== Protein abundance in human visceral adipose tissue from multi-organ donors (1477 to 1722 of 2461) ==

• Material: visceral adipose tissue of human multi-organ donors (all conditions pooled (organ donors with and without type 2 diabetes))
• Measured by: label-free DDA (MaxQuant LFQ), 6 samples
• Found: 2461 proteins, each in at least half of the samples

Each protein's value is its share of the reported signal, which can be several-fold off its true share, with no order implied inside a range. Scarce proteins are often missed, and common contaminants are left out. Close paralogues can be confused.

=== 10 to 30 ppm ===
ABI3BP (Target of Nesh-SH3); ACADL (Long-chain specific acyl-CoA dehydrogenase, mitochondrial); ACAT2 (Acetyl-CoA acetyltransferase, cytosolic); ACOT13 (Acyl-coenzyme A thioesterase 13); ACP1 (Low molecular weight phosphotyrosine protein phosphatase); ACTN2 (Alpha-actinin-2); ADSL (Adenylosuccinate lyase); AEBP1 (Adipocyte enhancer-binding protein 1).
AGRN (Agrin); AGXT (Alanine--glyoxylate aminotransferase); AIMP1 (Aminoacyl tRNA synthase complex-interacting multifunctional protein 1); AIP (AH receptor-interacting protein); AMY2B (Alpha-amylase 2B); ANP32B (Acidic leucine-rich nuclear phosphoprotein 32 family member B); AP1M1 (AP-1 complex subunit mu-1); APOC2 (Apolipoprotein C-II).
APOM (Apolipoprotein M); APOOL (MICOS complex subunit MIC27); ASL (Argininosuccinate lyase); ATP5F1D (ATP synthase F(1) complex subunit delta, mitochondrial); ATP5ME (ATP synthase F(0) complex subunit e, mitochondrial); BOLA2 (BolA-like protein 2); C2 (Complement C2); CACYBP (Calcyclin-binding protein).
CAMK1 (Calcium/calmodulin-dependent protein kinase type 1); CAMK2D (Calcium/calmodulin-dependent protein kinase type II subunit delta); CBR3 (Carbonyl reductase [NADPH] 3); CCDC47 (PAT complex subunit CCDC47); CD300LG (CMRF35-like molecule 9); CD99L2 (CD99 antigen-like protein 2); CDC37 (Hsp90 co-chaperone Cdc37); CDH5 (Cadherin-5).
CHID1 (Chitinase domain-containing protein 1); CLINT1 (Clathrin interactor 1); COASY (Bifunctional coenzyme A synthase); COLGALT1 (Procollagen galactosyltransferase 1); COPS5 (COP9 signalosome complex subunit 5); COPS6 (COP9 signalosome complex subunit 6); COQ8A (Atypical kinase COQ8A, mitochondrial); CPB2 (Carboxypeptidase B2).
CPPED1 (Serine/threonine-protein phosphatase CPPED1); CPT1A (Carnitine O-palmitoyltransferase 1, liver isoform); CRKL (Crk-like protein); CSRP2 (Cysteine and glycine-rich protein 2); CUL5 (Cullin-5); CYGB (Cytoglobin); DAD1 (Dolichyl-diphosphooligosaccharide--protein glycosyltransferase subunit DAD1); DARS2 (Aspartate--tRNA ligase, mitochondrial).
DCTN3 (Dynactin subunit 3); DDX5 (Probable ATP-dependent RNA helicase DDX5); DERA (Deoxyribose-phosphate aldolase); DNAJA2 (DnaJ homolog subfamily A member 2); DNAJC13 (DnaJ homolog subfamily C member 13); DUSP3 (Dual specificity protein phosphatase 3); DYNC1LI1 (Cytoplasmic dynein 1 light intermediate chain 1); ECE1 (Endothelin-converting enzyme 1).
ECPAS (Proteasome adapter and scaffold protein ECM29); EIF3D (Eukaryotic translation initiation factor 3 subunit D); EIF3G (Eukaryotic translation initiation factor 3 subunit G); EIF4G2 (Eukaryotic translation initiation factor 4 gamma 2); EML2 (Echinoderm microtubule-associated protein-like 2); EML4 (Echinoderm microtubule-associated protein-like 4); ENOPH1 (Enolase-phosphatase E1); ENPP1 (Ectonucleotide pyrophosphatase/phosphodiesterase family member 1).
ERLIN1 (Erlin-1); ERP29 (Endoplasmic reticulum resident protein 29); ETHE1 (Persulfide dioxygenase ETHE1, mitochondrial); EXOC2 (Exocyst complex component 2); EXOC4 (Exocyst complex component 4); EXOC8 (Exocyst complex component 8); F11R (Junctional adhesion molecule A); F12 (Coagulation factor XII).
FAM114A1 (Protein NOXP20); FKBP15 (FK506-binding protein 15); FKBP2 (Peptidyl-prolyl cis-trans isomerase FKBP2); FKBP4 (Peptidyl-prolyl cis-trans isomerase FKBP4); FMOD (Fibromodulin); G3BP1 (Ras GTPase-activating protein-binding protein 1); GAK (Cyclin-G-associated kinase); GCA (Grancalcin).
GLRX3 (Glutaredoxin-3); GLS (Glutaminase kidney isoform, mitochondrial); GMPPA (Mannose-1-phosphate guanylyltransferase regulatory subunit alpha); GMPPB (Mannose-1-phosphate guanylyltransferase catalytic subunit beta); GNB4 (Guanine nucleotide-binding protein subunit beta-4); GRPEL1 (GrpE protein homolog 1, mitochondrial); GUSB (Beta-glucuronidase); H1-10 (Histone H1.10).
HGS (Hepatocyte growth factor-regulated tyrosine kinase substrate); HMOX2 (Heme oxygenase 2); HNRNPDL (Heterogeneous nuclear ribonucleoprotein D-like); HNRNPUL1 (Heterogeneous nuclear ribonucleoprotein U-like protein 1); HSD11B1 (11-beta-hydroxysteroid dehydrogenase 1); HSPH1 (Heat shock protein 105 kDa); IGHV3-7/IGHV3-21/IGHV3-48/… (Immunoglobulin heavy variable 3-7); IGHV3-74/IGHV3-66/IGHV3-30-3/… (Immunoglobulin heavy variable 3-74).
IKBIP (Inhibitor of nuclear factor kappa-B kinase-interacting protein); ISOC2 (Isochorismatase domain-containing protein 2); ISYNA1 (Inositol-3-phosphate synthase 1); ITGB5 (Integrin beta-5); ITPR2 (Inositol 1,4,5-trisphosphate-gated calcium channel ITPR2); ITSN1 (Intersectin-1); KLKB1 (Plasma kallikrein); LAMTOR3 (Ragulator complex protein LAMTOR3).
LARS1 (Leucine--tRNA ligase, cytoplasmic); LDHD (Probable D-lactate dehydrogenase, mitochondrial); LGALS9/LGALS9B/LGALS9C (Galectin-9); LIMA1 (LIM domain and actin-binding protein 1); LIN7C (Protein lin-7 homolog C); LNPK (Endoplasmic reticulum junction formation protein lunapark); LRRFIP1 (Leucine-rich repeat flightless-interacting protein 1); MACF1 (Microtubule-actin cross-linking factor 1, isoforms 1/2/3/4/5).
MAPRE2 (Microtubule-associated protein RP/EB family member 2); MCEE (Methylmalonyl-CoA epimerase, mitochondrial); MECR (Enoyl-[acyl-carrier-protein] reductase, mitochondrial); MFAP5 (Microfibrillar-associated protein 5); MIA3 (Transport and Golgi organization protein 1 homolog); MME (Neprilysin); MMP9 (Matrix metalloproteinase-9); MPZ (Myelin protein P0).
MSRA (Mitochondrial peptide methionine sulfoxide reductase); MTAP (S-methyl-5'-thioadenosine phosphorylase); MTDH (Protein LYRIC); MTX1 (Metaxin-1); MYDGF (Myeloid-derived growth factor); MYL4 (Myosin light chain 4); MYO1D (Unconventional myosin-Id); NAP1L1 (Nucleosome assembly protein 1-like 1).
NAPG (Gamma-soluble NSF attachment protein); NAPRT (Nicotinate phosphoribosyltransferase); NASP (Nuclear autoantigenic sperm protein); NAXD (ATP-dependent (S)-NAD(P)H-hydrate dehydratase); NCLN (BOS complex subunit NCLN); NDUFA6 (NADH dehydrogenase [ubiquinone] 1 alpha subcomplex subunit 6); NDUFV3 (NADH dehydrogenase [ubiquinone] flavoprotein 3, mitochondrial); NEK9 (Serine/threonine-protein kinase Nek9).
NGFR (Tumor necrosis factor receptor superfamily member 16); NHERF2 (Na(+)/H(+) exchange regulatory cofactor NHE-RF2); NIBAN2 (Protein Niban 2); NIPSNAP3B (Protein NipSnap homolog 3B); NIT1 (Deaminated glutathione amidase); NME3 (Nucleoside diphosphate kinase 3); NOP58 (Nucleolar protein 58); NSDHL (Sterol-4-alpha-carboxylate 3-dehydrogenase, decarboxylating).
NT5DC1 (5'-nucleotidase domain-containing protein 1); OSBP (Oxysterol-binding protein 1); OSTF1 (Osteoclast-stimulating factor 1); P3H1 (Prolyl 3-hydroxylase 1); PAICS (Bifunctional phosphoribosylaminoimidazole carboxylase/phosphoribosylaminoimidazole succinocarboxamide synthetase); PDCD6 (Programmed cell death protein 6); PDIA5 (Protein disulfide-isomerase A5); PECR (Peroxisomal trans-2-enoyl-CoA reductase).
PFDN1 (Prefoldin subunit 1); PFN2 (Profilin-2); PIP4K2A (Phosphatidylinositol 5-phosphate 4-kinase type-2 alpha); PITHD1 (PITH domain-containing protein 1); PLCD1 (1-phosphatidylinositol 4,5-bisphosphate phosphodiesterase delta-1); PLD3 (5'-3' exonuclease PLD3); PLEK (Pleckstrin); PLOD3 (Multifunctional procollagen lysine hydroxylase and glycosyltransferase LH3).
PLPP1 (Phospholipid phosphatase 1); PLVAP (Plasmalemma vesicle-associated protein); PLXNB2 (Plexin-B2); PPP1R7 (Protein phosphatase 1 regulatory subunit 7); PPP2R2A (Serine/threonine-protein phosphatase 2A 55 kDa regulatory subunit B alpha isoform); PRCP (Lysosomal Pro-X carboxypeptidase); PREB (Guanine nucleotide-exchange factor SEC12); PRPF19 (Pre-mRNA-processing factor 19).
PSMA4 (Proteasome subunit alpha type-4); PSMB9 (Proteasome subunit beta type-9); PSMC3 (26S proteasome regulatory subunit 6A); PSMD12 (26S proteasome non-ATPase regulatory subunit 12); PSMD4 (26S proteasome non-ATPase regulatory subunit 4); PSMD9 (26S proteasome non-ATPase regulatory subunit 9); PTGFRN (Prostaglandin F2 receptor negative regulator); PTPA (Serine/threonine-protein phosphatase 2A activator).
PTPRC (Receptor-type tyrosine-protein phosphatase C); PTPRG (Receptor-type tyrosine-protein phosphatase gamma); RAB35 (Ras-related protein Rab-35); RAB8B (Ras-related protein Rab-8B); RAC2 (Ras-related C3 botulinum toxin substrate 2); RBBP9 (Serine hydrolase RBBP9); RBM8A (RNA-binding protein 8A); RCN2 (Reticulocalbin-2).
RECQL (ATP-dependent DNA helicase Q1); RER1 (Protein RER1); ROCK1 (Rho-associated protein kinase 1); RPL23 (Large ribosomal subunit protein uL14); RPL29 (Large ribosomal subunit protein eL29); RPL32 (Large ribosomal subunit protein eL32); RPL35A (Large ribosomal subunit protein eL33); RPS28 (Small ribosomal subunit protein eS28).
RPS6KA3 (Ribosomal protein S6 kinase alpha-3); SCD (Stearoyl-CoA desaturase); SCFD1 (Sec1 family domain-containing protein 1); SCIN (Scinderin); SDCBP (Syntenin-1); SEC24D (Protein transport protein Sec24D); SEC61A1 (Protein transport protein Sec61 subunit alpha isoform 1); SEPTIN10 (Septin-10).
SERPINB9 (Serpin B9); SF3A1 (Splicing factor 3A subunit 1); SF3B2 (Splicing factor 3B subunit 2); SGCE (Epsilon-sarcoglycan); SKIC2 (Superkiller complex protein 2); SKIC8 (Superkiller complex protein 8); SLC16A1 (Monocarboxylate transporter 1); SLC27A1 (Long-chain fatty acid transport protein 1).
SLC27A3 (Long-chain fatty acid transport protein 3); SLC39A7 (Zinc transporter SLC39A7); SNAP23 (Synaptosomal-associated protein 23); SNTB1 (Beta-1-syntrophin); SNX9 (Sorting nexin-9); SORD (Sorbitol dehydrogenase); SPAG9 (C-Jun-amino-terminal kinase-interacting protein 4); SRM (Spermidine synthase).
SRP72 (Signal recognition particle subunit SRP72); SRPRB (Signal recognition particle receptor subunit beta); STAT6 (Signal transducer and activator of transcription 6); STOML2 (Stomatin-like protein 2, mitochondrial); STRN3 (Striatin-3); STUB1 (E3 ubiquitin-protein ligase CHIP); STX4 (Syntaxin-4); STXBP3 (Syntaxin-binding protein 3).
SUN1 (SUN domain-containing protein 1); SYNJ2BP (Synaptojanin-2-binding protein); TARDBP (TAR DNA-binding protein 43); TFG (Protein TFG); TFRC (Transferrin receptor protein 1); TJP2 (Tight junction protein 2); TM9SF3 (Transmembrane 9 superfamily member 3); TMED4 (Transmembrane emp24 domain-containing protein 4).
TMOD1 (Tropomodulin-1); TMPO (Lamina-associated polypeptide 2, isoforms beta/gamma); TMX3 (Protein disulfide-isomerase TMX3); TOR1AIP1 (Torsin-1A-interacting protein 1); TP53I11 (Tumor protein p53-inducible protein 11); TTC38 (Tetratricopeptide repeat protein 38); TXNDC12 (Thioredoxin domain-containing protein 12); UBE2I (SUMO-conjugating enzyme UBC9).
UBE2V1 (Ubiquitin-conjugating enzyme E2 variant 1); UROD (Uroporphyrinogen decarboxylase); VAC14 (Protein VAC14 homolog); VAMP8 (Vesicle-associated membrane protein 8); VWA1 (von Willebrand factor A domain-containing protein 1); WASHC4 (WASH complex subunit 4).